## Isoliquiritigenin 2'-O-methyltransferase (GLYMA_09G281900), Glycine max [I1L776]

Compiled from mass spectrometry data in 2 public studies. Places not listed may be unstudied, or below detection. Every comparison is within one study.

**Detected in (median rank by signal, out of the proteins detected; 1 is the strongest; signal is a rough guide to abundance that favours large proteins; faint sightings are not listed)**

  leaf [#1100 of 7200 (1 study)]
  root [#2200 of 5500 (1 study)]

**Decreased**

  roots including hypocotyl of 4-day-old soybean seedlings, flooding-tolerant mutant line | flooding (2 days) vs non-flooded, in mutant line | 1.8× (n=3)